# COASY (Bifunctional coenzyme A synthase) in Sus scrofa [Q8MIR4]

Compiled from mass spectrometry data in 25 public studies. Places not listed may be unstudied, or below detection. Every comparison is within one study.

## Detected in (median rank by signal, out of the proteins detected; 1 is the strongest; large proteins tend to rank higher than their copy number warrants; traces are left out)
kidney	#760 of 3300 (1 study)
sperm	#500 of 1300 (1 study)
liver	#940 of 3700 (2 studies, 760 to 1100)
jejunum	#900 of 3500 (1 study)
skeletal muscle	#930 of 3000 (1 study)
heart left ventricle	#1000 of 3500 (1 study)
left ventricle	#1300 of 5000 (1 study)
duodenum	#1100 of 3500 (1 study)
stomach pylorus	#1100 of 3000 (1 study)
right ventricle	#1400 of 5000 (1 study)
pituitary gland	#1600 of 6400 (1 study)
right atrium	#1500 of 5200 (1 study)
left atrium	#1600 of 5200 (1 study)
sperm	#940 of 1700 (1 study)
pancreas	#2100 of 6500 (2 studies, 1600 to 2500)
vocal fold	#1000 of 1600 (1 study)
pancreatic ductal organoids	#2500 of 8300 (1 study)
ileum	#1600 of 3300 (1 study)
longissimus dorsi muscle	#2200 of 5100 (1 study)
endometrium	#2200 of 5100 (1 study)
lung	#2400 of 6100 (1 study)
distal colon	#1800 of 3200 (1 study)
caudate nucleus	#2300 of 5100 (1 study)
granulosa cells	#1800 of 3100 (1 study)
heart	#1600 of 2400 (1 study)
cerebral cortex	#2400 of 4600 (1 study)
WSL cells	#2200 of 3300 (2 studies, 2100 to 2200)
lung	#2600 of 4600 (1 study)
anterior pituitary cells	#4000 of 6400 (1 study)

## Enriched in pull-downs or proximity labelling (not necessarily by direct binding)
anti-GFP pull-downs from porcine WSL lung-derived cells expressing VPS39-GFP vs anti-GFP pull-downs from porcine WSL lung-derived cells expressing GFP; VPS39-GFP pull-down vs GFP alone, ASFV-infected: quantified only in VPS39 ASFV (n=4)